== SAUSA300_0938 Phage protein in Staphylococcus aureus ==

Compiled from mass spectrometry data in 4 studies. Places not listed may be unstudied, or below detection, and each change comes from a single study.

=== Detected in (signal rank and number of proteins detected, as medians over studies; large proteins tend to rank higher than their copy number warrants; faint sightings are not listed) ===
- cultured cells	#830 of 1900 (3 studies, 420 to 1200)

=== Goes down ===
- 16 h vs 3 h of growth, in cells of Staphylococcus aureus USA300 LAC grown in TSB: 1.5x (n=4)
- cefazolin (16 µg/mL) vs untreated, in Staphylococcus aureus USA300 JE2 cultures in BHI broth: 15x (n=3)
- growth on bovine serum vs growth on BHI, in Staphylococcus aureus JE2 (MRSA) cultures grown on agar: 2x (n=5)
- growth in milk vs growth on BHI, in Staphylococcus aureus JE2 (MRSA) cultures grown on agar: 1.6x (n=5)